Ras-related protein Rab-4 (RAB4A) in Sus scrofa

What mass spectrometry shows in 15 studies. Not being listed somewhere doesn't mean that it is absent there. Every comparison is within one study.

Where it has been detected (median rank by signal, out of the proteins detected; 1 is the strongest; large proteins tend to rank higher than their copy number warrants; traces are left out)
  duodenum | #110 of 3500 (1 study)
  ileum | #190 of 3300 (1 study)
  distal colon | #200 of 3200 (1 study)
  stomach fundus | #270 of 2400 (1 study)
  proximal colon | #420 of 3500 (1 study)
  stomach pylorus | #390 of 3000 (1 study)
  jejunum | #500 of 3500 (1 study)
  artery | #570 of 2100 (1 study)
  cecum | #1100 of 3500 (1 study)
  pituitary gland | #1400 of 6400 (1 study)
  kidney | #1100 of 3300 (1 study)
  liver | #1600 of 5600 (1 study)
  caudate nucleus | #2200 of 5100 (1 study)
  cerebral cortex | #2300 of 4600 (1 study)
  pancreas | #2800 of 6500 (2 studies, 2700 to 3000)
  endometrium | #2700 of 5100 (1 study)
  pancreatic ductal organoids | #3600 of 8300 (1 study)
  longissimus dorsi muscle | #3000 of 5100 (1 study)
  lung | #3400 of 6100 (1 study)
  lung | #3000 of 4600 (1 study)
  anterior pituitary cells | #4200 of 6400 (1 study)

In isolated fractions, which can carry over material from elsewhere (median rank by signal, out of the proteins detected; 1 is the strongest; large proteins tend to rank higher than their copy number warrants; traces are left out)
  gastric parietal cells, tubulovesicles | #570 of 2400 (1 study)
  artery, decellularized extracellular matrix | #580 of 2400 (1 study)